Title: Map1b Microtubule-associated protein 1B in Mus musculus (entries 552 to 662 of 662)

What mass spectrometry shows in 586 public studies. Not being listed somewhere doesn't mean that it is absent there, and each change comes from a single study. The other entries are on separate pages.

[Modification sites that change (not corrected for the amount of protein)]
* S1793 phosphorylation (P14873): Fgfr2 lacking exon 18 vs full-length Fgfr2 — mouse NMuMG mammary epithelial cells stably expressing the indicated construct — 4.3-fold higher (n=4)
* S1793 phosphorylation (P14873): Fgfr2 lacking exon 18 fused to Bicc1 vs full-length Fgfr2 fused to Bicc1 — mouse NMuMG mammary epithelial cells stably expressing the indicated construct — 1.5-fold higher (n=3)
* S1814 phosphorylation (P14873): HBSS starvation (1 h) vs fed DMEM, in ULK1-re-expressing cells — ULK1/ULK2 double knockout mouse embryonic fibroblasts — 2.5-fold higher (n=5)
* S1815 phosphorylation (P14873): P301S (PS19) tauopathy model vs wild type — brain (anterior left hemisphere) of mice — 1.7-fold lower (n=4)
* S1815 phosphorylation (P14873): HBSS starvation (1 h) vs fed DMEM, in ULK1-re-expressing cells — ULK1/ULK2 double knockout mouse embryonic fibroblasts — 2.2-fold higher (n=5)
* S1877 phosphorylation (P14873): HBSS starvation (1 h) vs fed DMEM, in ULK1-re-expressing cells — ULK1/ULK2 double knockout mouse embryonic fibroblasts — 2.6-fold higher (n=5)
* S1877 phosphorylation (P14873): 450 mOsm/l medium vs 350 mOsm/l control, both at 37 °C — quiescent primary lung fibroblasts from mice, grown to confluence in culture — 1.3-fold lower (n=2)
* S1877 phosphorylation (P14873): Fgfr2 lacking exon 18 overexpression vs GFP — mouse NMuMG mammary epithelial cells stably expressing the indicated construct — 1.6-fold higher (n=4)
* S1911 phosphorylation (P14873): HBSS starvation (1 h) vs fed DMEM, in ULK1-re-expressing cells — ULK1/ULK2 double knockout mouse embryonic fibroblasts — 2.7-fold higher (n=5)
* S1911 phosphorylation (P14873): 72 h of epiblast-like cell induction vs untreated — mouse embryonic stem cells (E14TG2a) differentiated towards epiblast-like cells — 3.1-fold higher (n=4)
* S1911 phosphorylation (P14873): Fgfr2 lacking exon 18 overexpression vs GFP — mouse NMuMG mammary epithelial cells stably expressing the indicated construct — 2.3-fold higher (n=4)
* S1911 phosphorylation (P14873): Fgfr2 lacking exon 18 vs full-length Fgfr2 — mouse NMuMG mammary epithelial cells stably expressing the indicated construct — 1.7-fold higher (n=4)
* S1911 phosphorylation (P14873): Fgfr2 lacking exon 18 fused to Bicc1 vs full-length Fgfr2 fused to Bicc1 — mouse NMuMG mammary epithelial cells stably expressing the indicated construct — 1.5-fold higher (n=3)
* S1918 phosphorylation (P14873): high KCl (56 mM, 5 min) vs low KCl (5.6 mM, 5 min) — cultured hippocampal neurons from mouse embryos (DIV21) — 2.1-fold higher (n=4)
* S1918 phosphorylation (P14873): pilocarpine-induced status epilepticus vs mock treatment, both 4 h after, diazepam given to both — hippocampus of adult male C57BL/6N mice — 1.4-fold lower (n=4)
* S2030 phosphorylation (P14873): HBSS starvation (1 h) vs fed DMEM, in ULK1-re-expressing cells — ULK1/ULK2 double knockout mouse embryonic fibroblasts — 3.3-fold higher (n=5)
* S2030 phosphorylation (P14873): 72 h of epiblast-like cell induction vs untreated — mouse embryonic stem cells (E14TG2a) differentiated towards epiblast-like cells — 2.7-fold higher (n=4)
* S2030 phosphorylation (P14873): 450 mOsm/l medium vs 350 mOsm/l control, both at 37 °C — quiescent primary lung fibroblasts from mice, grown to confluence in culture — 1.6-fold lower (n=2)
* S2054 phosphorylation (P14873): high KCl (56 mM, 5 min) vs low KCl (5.6 mM, 5 min) — cultured hippocampal neurons from mouse embryos (DIV21) — 1.9-fold higher (n=4)
* S2083 phosphorylation (P14873): HBSS starvation (1 h) vs fed DMEM, in ULK1-re-expressing cells — ULK1/ULK2 double knockout mouse embryonic fibroblasts — 2.3-fold higher (n=5)
* S2094 phosphorylation (P14873): HBSS starvation (1 h) vs fed DMEM, in ULK1-re-expressing cells — ULK1/ULK2 double knockout mouse embryonic fibroblasts — 1.8-fold higher (n=5)
* S2094 phosphorylation (P14873): Fgfr2 lacking exon 18 overexpression vs GFP — mouse NMuMG mammary epithelial cells stably expressing the indicated construct — 2.8-fold higher (n=4)
* S2205 phosphorylation (P14873): HBSS starvation (1 h) vs fed DMEM, in ULK1-re-expressing cells — ULK1/ULK2 double knockout mouse embryonic fibroblasts — 2.7-fold higher (n=5)
* S2205 phosphorylation (P14873): high KCl (56 mM, 5 min) vs low KCl (5.6 mM, 5 min) — cultured hippocampal neurons from mouse embryos (DIV21) — 1.6-fold lower (n=4)
* S2207 phosphorylation (P14873): HBSS starvation (1 h) vs fed DMEM, in ULK1-re-expressing cells — ULK1/ULK2 double knockout mouse embryonic fibroblasts — 3.2-fold higher (n=5)
* S2267 phosphorylation (P14873): HBSS starvation (1 h) vs fed DMEM, in ULK1-re-expressing cells — ULK1/ULK2 double knockout mouse embryonic fibroblasts — 2.5-fold higher (n=5)
* S2267 phosphorylation (P14873): pilocarpine-induced status epilepticus vs mock treatment, both 4 h after, diazepam given to both — hippocampus of adult male C57BL/6N mice — 1.4-fold lower (n=4)
* S2267 phosphorylation (P14873): 450 mOsm/l medium vs 350 mOsm/l control, both at 37 °C — quiescent primary lung fibroblasts from mice, grown to confluence in culture — 2.1-fold lower (n=2)
* S2267 phosphorylation (P14873): Fgfr2 lacking exon 18 overexpression vs GFP — mouse NMuMG mammary epithelial cells stably expressing the indicated construct — 1.7-fold higher (n=4)
* S2267 phosphorylation (P14873): Fgfr2 lacking exon 18 fused to Bicc1 vs full-length Fgfr2 fused to Bicc1 — mouse NMuMG mammary epithelial cells stably expressing the indicated construct — 1.5-fold higher (n=3)
* S2281 phosphorylation (P14873): high KCl (56 mM, 5 min) vs low KCl (5.6 mM, 5 min) — cultured hippocampal neurons from mouse embryos (DIV21) — 2.7-fold lower (n=4)
* S2291 phosphorylation (P14873): pilocarpine-induced status epilepticus vs mock treatment, both 4 h after, diazepam given to both — hippocampus of adult male C57BL/6N mice — 1.9-fold higher (n=4)
* S339 phosphorylation (P14873): 4OHT induction of cRAF-ErT2 (2 h) vs non-induced, both with DMSO — Erk1-knockout, Erk2-null mouse embryonic stem cells expressing analogue-sensitive Erk2 Q103A and inducible cRAF-ErT2 — 3.2-fold higher (n=3)
* S343 phosphorylation (P14873): 4OHT induction of cRAF-ErT2 (2 h) vs non-induced, both with DMSO — Erk1-knockout, Erk2-null mouse embryonic stem cells expressing analogue-sensitive Erk2 Q103A and inducible cRAF-ErT2 — 2.4-fold higher (n=3)
* S343 phosphorylation (P14873): 1-NM-PP1 vs DMSO pretreatment, both with 4OHT induction — Erk1-knockout, Erk2-null mouse embryonic stem cells expressing analogue-sensitive Erk2 Q103A and inducible cRAF-ErT2 — 1.6-fold lower (n=3)
* S541 phosphorylation (P14873): HBSS starvation (1 h) vs fed DMEM, in ULK1-re-expressing cells — ULK1/ULK2 double knockout mouse embryonic fibroblasts — 2.8-fold higher (n=5)
* S561 phosphorylation (P14873): 4OHT induction of cRAF-ErT2 (2 h) vs non-induced, both with DMSO — Erk1-knockout, Erk2-null mouse embryonic stem cells expressing analogue-sensitive Erk2 Q103A and inducible cRAF-ErT2 — 4.5-fold higher (n=3)
* S561 phosphorylation (P14873): 1-NM-PP1 vs DMSO pretreatment, both with 4OHT induction — Erk1-knockout, Erk2-null mouse embryonic stem cells expressing analogue-sensitive Erk2 Q103A and inducible cRAF-ErT2 — 3.7-fold lower (n=3)
* S561 phosphorylation (P14873): 32 °C vs 37 °C, both in 350 mOsm/l medium — quiescent primary lung fibroblasts from mice, grown to confluence in culture — 2.4-fold lower (n=2)
* S561 phosphorylation (P14873): day 3 vs day 1 after plating, Erk1 R84H — mouse NIH3T3 cell clones stably expressing human Erk1 — 2.5-fold higher (n=3)
* S608 phosphorylation (P14873): TrkC D240A;D242A knock-in vs wild type — cortex of 4-6 week-old mice — 1.4-fold lower (n=4)
* S608 phosphorylation (P14873): HBSS starvation (1 h) vs fed DMEM, in ULK1-re-expressing cells — ULK1/ULK2 double knockout mouse embryonic fibroblasts — 3.2-fold higher (n=5)
* S609 phosphorylation (P14873): HBSS starvation (1 h) vs fed DMEM, in ULK1-re-expressing cells — ULK1/ULK2 double knockout mouse embryonic fibroblasts — 2.9-fold higher (n=5)
* S614 phosphorylation (P14873): 72 h of epiblast-like cell induction vs untreated — mouse embryonic stem cells (E14TG2a) differentiated towards epiblast-like cells — 2.5-fold higher (n=4)
* S614 phosphorylation (P14873): 32 °C vs 37 °C, both in 350 mOsm/l medium — quiescent primary lung fibroblasts from mice, grown to confluence in culture — 1.3-fold lower (n=2)
* S762 phosphorylation (P14873): TrkC D240A;D242A knock-in vs wild type — hippocampus of 4-week-old mice — 1.3-fold higher (n=4)
* S825 phosphorylation (P14873): 72 h of epiblast-like cell induction vs untreated — mouse embryonic stem cells (E14TG2a) differentiated towards epiblast-like cells — 3.9-fold higher (n=4)
* S825 phosphorylation (P14873): 450 mOsm/l medium vs 350 mOsm/l control, both at 37 °C — quiescent primary lung fibroblasts from mice, grown to confluence in culture — 1.5-fold lower (n=2)
* S828 phosphorylation (P14873): HBSS starvation (1 h) vs fed DMEM, in ULK1-re-expressing cells — ULK1/ULK2 double knockout mouse embryonic fibroblasts — 2.6-fold higher (n=5)
* S828 phosphorylation (P14873): 72 h of epiblast-like cell induction vs untreated — mouse embryonic stem cells (E14TG2a) differentiated towards epiblast-like cells — 2.5-fold higher (n=4)
* S829 phosphorylation (P14873): HBSS starvation (1 h) vs fed DMEM, in ULK1-re-expressing cells — ULK1/ULK2 double knockout mouse embryonic fibroblasts — 1.6-fold higher (n=5)
* S829 phosphorylation (P14873): 72 h of epiblast-like cell induction vs untreated — mouse embryonic stem cells (E14TG2a) differentiated towards epiblast-like cells — 2.5-fold higher (n=4)
* S933 phosphorylation (P14873): 32 °C vs 37 °C, both in 350 mOsm/l medium — quiescent primary lung fibroblasts from mice, grown to confluence in culture — 1.6-fold lower (n=2)
* S934 phosphorylation (P14873): P301S (PS19) tauopathy model vs wild type — brain (anterior left hemisphere) of mice — 1.7-fold lower (n=4)
* S989 phosphorylation (P14873): HBSS starvation (1 h) vs fed DMEM, in ULK1-re-expressing cells — ULK1/ULK2 double knockout mouse embryonic fibroblasts — 3.7-fold higher (n=5)
* S989 phosphorylation (P14873): 72 h of epiblast-like cell induction vs untreated — mouse embryonic stem cells (E14TG2a) differentiated towards epiblast-like cells — 5.6-fold higher (n=4)
* S989 phosphorylation (P14873): day 3 vs day 1 after plating, Erk1 R84H — mouse NIH3T3 cell clones stably expressing human Erk1 — 3-fold higher (n=3)
* S989 and/or S992 phosphorylation (P14873): 4OHT induction of cRAF-ErT2 (2 h) vs non-induced, both with DMSO — Erk1-knockout, Erk2-null mouse embryonic stem cells expressing analogue-sensitive Erk2 Q103A and inducible cRAF-ErT2 — 2.6-fold higher (n=3)
* S989 and/or S992 phosphorylation (P14873): 1-NM-PP1 vs DMSO pretreatment, both with 4OHT induction — Erk1-knockout, Erk2-null mouse embryonic stem cells expressing analogue-sensitive Erk2 Q103A and inducible cRAF-ErT2 — 2.3-fold lower (n=3)
* S989 and/or S992 phosphorylation (P14873): 32 °C vs 37 °C, both in 350 mOsm/l medium — quiescent primary lung fibroblasts from mice, grown to confluence in culture — 1.5-fold lower (n=2)
* S992 phosphorylation (P14873): HBSS starvation (1 h) vs fed DMEM, in ULK1-re-expressing cells — ULK1/ULK2 double knockout mouse embryonic fibroblasts — 2.5-fold higher (n=5)
* S992 phosphorylation (P14873): 72 h of epiblast-like cell induction vs untreated — mouse embryonic stem cells (E14TG2a) differentiated towards epiblast-like cells — 4.2-fold higher (n=4)
* S992 phosphorylation (P14873): day 3 vs day 1 after plating, Erk1 R84H — mouse NIH3T3 cell clones stably expressing human Erk1 — 1.7-fold higher (n=3)
* T1144 phosphorylation (P14873): p38a deletion (4-hydroxytamoxifen) vs ethanol vehicle — mouse mammary tumour cells with a conditional p38a (Mapk14) allele, SILAC-labelled cultures, phosphopeptide-enriched — 4-fold higher (n=7)
* T1277 phosphorylation (P14873): HBSS starvation (1 h) vs fed DMEM, in ULK1-re-expressing cells — ULK1/ULK2 double knockout mouse embryonic fibroblasts — 2.6-fold higher (n=5)
* T1277 phosphorylation (P14873): etoposide (0.5 µM, 4 h) vs untreated — mouse embryonic stem cells grown in SILAC medium — 4.7-fold lower (n=2)
* T1277 phosphorylation (P14873): 4OHT induction of cRAF-ErT2 (2 h) vs non-induced, both with DMSO — Erk1-knockout, Erk2-null mouse embryonic stem cells expressing analogue-sensitive Erk2 Q103A and inducible cRAF-ErT2 — 2.5-fold higher (n=3)
* T1297 phosphorylation (P14873): high KCl (56 mM, 5 min) vs low KCl (5.6 mM, 5 min) — cultured hippocampal neurons from mouse embryos (DIV21) — 1.9-fold lower (n=4)
* T1629 phosphorylation (P14873): HBSS starvation (1 h) vs fed DMEM, in ULK1-re-expressing cells — ULK1/ULK2 double knockout mouse embryonic fibroblasts — 2.7-fold higher (n=5)
* T1629 phosphorylation (P14873): Fgfr2 lacking exon 18 overexpression vs GFP — mouse NMuMG mammary epithelial cells stably expressing the indicated construct — 1.6-fold higher (n=4)
* T1629 phosphorylation (P14873): Fgfr2 lacking exon 18 vs full-length Fgfr2 — mouse NMuMG mammary epithelial cells stably expressing the indicated construct — 1.6-fold higher (n=4)
* T1629 phosphorylation (P14873): norepinephrine (30 min) vs untreated — isolated pancreatic islets of mice — 1.4-fold higher (n=3)
* T1784 phosphorylation (P14873): JAK2 V617F vs wild-type JAK2, both untreated — mouse Ba/F3 pro-B cells expressing JAK2 — quantified only in V617F untreated (n=4)
* T1784 phosphorylation (P14873): HBSS starvation (1 h) vs fed DMEM, in ULK1-re-expressing cells — ULK1/ULK2 double knockout mouse embryonic fibroblasts — 3.5-fold higher (n=5)
* T1784 phosphorylation (P14873): 5 min of epiblast-like cell induction vs untreated — mouse embryonic stem cells (E14TG2a) differentiated towards epiblast-like cells — 5.3-fold higher (n=4)
* T1784 phosphorylation (P14873): 30 min of epiblast-like cell induction vs untreated — mouse embryonic stem cells (E14TG2a) differentiated towards epiblast-like cells — 8.3-fold higher (n=4)
* T1784 phosphorylation (P14873): 1 h of epiblast-like cell induction vs untreated — mouse embryonic stem cells (E14TG2a) differentiated towards epiblast-like cells — 7.8-fold higher (n=4)
* T1784 phosphorylation (P14873): 6 h of epiblast-like cell induction vs untreated — mouse embryonic stem cells (E14TG2a) differentiated towards epiblast-like cells — 4.5-fold higher (n=4)
* T1784 phosphorylation (P14873): 72 h of epiblast-like cell induction vs untreated — mouse embryonic stem cells (E14TG2a) differentiated towards epiblast-like cells — 7.7-fold higher (n=4)
* T1784 phosphorylation (P14873): 4OHT induction of cRAF-ErT2 (2 h) vs non-induced, both with DMSO — Erk1-knockout, Erk2-null mouse embryonic stem cells expressing analogue-sensitive Erk2 Q103A and inducible cRAF-ErT2 — 2.9-fold higher (n=3)
* T1784 phosphorylation (P14873): 1-NM-PP1 vs DMSO pretreatment, both with 4OHT induction — Erk1-knockout, Erk2-null mouse embryonic stem cells expressing analogue-sensitive Erk2 Q103A and inducible cRAF-ErT2 — 1.7-fold lower (n=3)
* T1784 phosphorylation (P14873): Fgfr2 lacking exon 18 overexpression vs GFP — mouse NMuMG mammary epithelial cells stably expressing the indicated construct — 2.6-fold higher (n=4)
* T1784 phosphorylation (P14873): Fgfr2 lacking exon 18 vs full-length Fgfr2 — mouse NMuMG mammary epithelial cells stably expressing the indicated construct — 1.9-fold higher (n=4)
* T1784 phosphorylation (P14873): norepinephrine (30 min) vs untreated — isolated pancreatic islets of mice — 1.4-fold lower (n=3)
* T1784 phosphorylation (P14873): low dose SKF vs vehicle — striatum of mice — quantified only in vehicle (n=4)
* T1822 phosphorylation (P14873): insulin (100 nM, 10 min) vs no insulin, in dexamethasone-treated cells — mouse 3T3-L1 adipocytes differentiated in culture — 2.7-fold higher (n=4)
* T1822 phosphorylation (P14873): dexamethasone vs untreated, both insulin-stimulated — mouse 3T3-L1 adipocytes differentiated in culture — 2.8-fold higher (n=4)
* T1928 phosphorylation (P14873): etoposide (0.5 µM, 4 h) vs untreated — mouse embryonic stem cells grown in SILAC medium — 2.2-fold lower (n=2)
* T1928 phosphorylation (P14873): Fgfr2 lacking exon 18 fused to Bicc1 vs full-length Fgfr2 fused to Bicc1 — mouse NMuMG mammary epithelial cells stably expressing the indicated construct — 1.7-fold higher (n=3)
* T1945 phosphorylation (P14873): HBSS starvation (1 h) vs fed DMEM, in ULK1-re-expressing cells — ULK1/ULK2 double knockout mouse embryonic fibroblasts — 3.2-fold higher (n=5)
* T1945 phosphorylation (P14873): 72 h of epiblast-like cell induction vs untreated — mouse embryonic stem cells (E14TG2a) differentiated towards epiblast-like cells — 2.9-fold higher (n=4)
* T1945 phosphorylation (P14873): 450 mOsm/l medium vs 350 mOsm/l control, both at 37 °C — quiescent primary lung fibroblasts from mice, grown to confluence in culture — 1.9-fold lower (n=2)
* T1945 phosphorylation (P14873): 32 °C vs 37 °C, both in 350 mOsm/l medium — quiescent primary lung fibroblasts from mice, grown to confluence in culture — 1.6-fold lower (n=2)
* T1945 phosphorylation (P14873): Fgfr2 lacking exon 18 overexpression vs GFP — mouse NMuMG mammary epithelial cells stably expressing the indicated construct — 1.9-fold higher (n=4)
* T1962 phosphorylation (P14873): TrkC D240A;D242A knock-in vs wild type — cortex of 4-6 week-old mice — 1.4-fold higher (n=4)
* T2047 phosphorylation (P14873): 72 h of epiblast-like cell induction vs untreated — mouse embryonic stem cells (E14TG2a) differentiated towards epiblast-like cells — 2.3-fold higher (n=4)
* T340 phosphorylation (P14873): 4OHT induction of cRAF-ErT2 (2 h) vs non-induced, both with DMSO — Erk1-knockout, Erk2-null mouse embryonic stem cells expressing analogue-sensitive Erk2 Q103A and inducible cRAF-ErT2 — 2.4-fold higher (n=3)
* T527 phosphorylation (P14873): etoposide (0.5 µM, 4 h) vs untreated — mouse embryonic stem cells grown in SILAC medium — 3.3-fold lower (n=2)
* T527 phosphorylation (P14873): pilocarpine-induced status epilepticus vs mock treatment, both 24 h after, diazepam given to both — hippocampus of adult male C57BL/6N mice — 1.3-fold lower (n=4)
* T527 phosphorylation (P14873): day 3 vs day 1 after plating, wild-type Erk1 — mouse NIH3T3 cell clones stably expressing human Erk1 — 4.9-fold lower (n=3)
* T527 phosphorylation (P14873): low dose SKF vs vehicle — striatum of mice — quantified only in vehicle (n=4)
* T702 phosphorylation (P14873): TrkC D240A;D242A knock-in vs wild type — cortex of 4-6 week-old mice — 1.5-fold higher (n=4)
* T834 phosphorylation (P14873): 450 mOsm/l medium vs 350 mOsm/l control, both at 37 °C — quiescent primary lung fibroblasts from mice, grown to confluence in culture — 1.5-fold lower (n=2)
* T945 phosphorylation (P14873): HBSS starvation (1 h) vs fed DMEM, in ULK1-re-expressing cells — ULK1/ULK2 double knockout mouse embryonic fibroblasts — 2.7-fold higher (n=5)
* Y1167 phosphotyrosine (P14873): Fgfr2 lacking exon 18 vs full-length Fgfr2 — mouse NMuMG mammary epithelial cells stably expressing the indicated construct — 2.4-fold higher (n=3)
* Y1331 phosphotyrosine (P14873): Fgfr2 lacking exon 18 vs full-length Fgfr2 — mouse NMuMG mammary epithelial cells stably expressing the indicated construct — 2.2-fold higher (n=3)
* Y1866 phosphotyrosine (P14873): Fgfr2 lacking exon 18 vs full-length Fgfr2 — mouse NMuMG mammary epithelial cells stably expressing the indicated construct — 6.6-fold higher (n=3)
* Y1900 phosphotyrosine (P14873): Fgfr2 lacking exon 18 vs full-length Fgfr2 — mouse NMuMG mammary epithelial cells stably expressing the indicated construct — 2.9-fold higher (n=3)
* Y1901 phosphotyrosine (P14873): Fgfr2 lacking exon 18 vs full-length Fgfr2 — mouse NMuMG mammary epithelial cells stably expressing the indicated construct — quantified only in Fgfr2-dE18 (n=3)
* Y1917 phosphotyrosine (P14873): Fgfr2 lacking exon 18 vs full-length Fgfr2 — mouse NMuMG mammary epithelial cells stably expressing the indicated construct — 7.9-fold higher (n=3)
* Y1934 phosphotyrosine (P14873): Fgfr2 lacking exon 18 vs full-length Fgfr2 — mouse NMuMG mammary epithelial cells stably expressing the indicated construct — 2.2-fold higher (n=3)